Gallus gallus ESF1 – NUC153 domain-containing protein

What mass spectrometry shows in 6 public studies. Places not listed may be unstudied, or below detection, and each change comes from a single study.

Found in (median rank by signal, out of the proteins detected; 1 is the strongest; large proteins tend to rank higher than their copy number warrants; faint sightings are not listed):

bursa of Fabricius (Gallus gallus with Reticuloendotheliosis virus)  rank 1500 of 5600 (1 study)
DT40 cells  rank 1700 of 5100 (2 studies, 1300 to 2100)
chondrogenic micromass culture  rank 3100 of 5900 (1 study)
midbrain  rank 3900 of 5800 (1 study)

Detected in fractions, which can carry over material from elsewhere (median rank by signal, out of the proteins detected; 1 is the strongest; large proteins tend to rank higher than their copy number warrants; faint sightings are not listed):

DT40 cells, chromatin  rank 520 of 4200 (1 study)

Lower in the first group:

chondrogenic micromass cultures from chicken embryonic limb bud chondroprogenitor cells | day 6 vs day 1 of chondrogenic culture | 2.2-fold (n=3)

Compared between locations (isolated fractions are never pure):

Gallus gallus embryo cells | migrasomes (collagen) vs cell body | 3.1-fold lower (n=3)
Gallus gallus embryo cells | migrasomes (trypsin) vs cell body | 4.1-fold lower (n=2)